**Glutathione peroxidase (GPX4) in Equus caballus**

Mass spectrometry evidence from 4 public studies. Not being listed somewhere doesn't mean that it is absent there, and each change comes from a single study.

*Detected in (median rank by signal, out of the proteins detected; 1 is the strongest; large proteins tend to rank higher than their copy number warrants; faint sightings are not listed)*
seminal plasma; rank 320 of 550 (1 study)
common digital extensor tendon; rank 1100 of 3800 (1 study)
superficial digital flexor tendon; rank 1200 of 4600 (1 study)
articular cartilage; rank 1100 of 3000 (1 study)
left ventricle; rank 1100 of 2700 (1 study)
deep digital flexor tendon; rank 1500 of 3900 (1 study)
right atrium; rank 1600 of 3000 (1 study)
left atrium; rank 1700 of 3100 (1 study)

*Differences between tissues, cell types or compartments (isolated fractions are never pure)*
Equus caballus; deep digital flexor tendon vs common digital extensor tendon: 1.6-fold lower (n=19)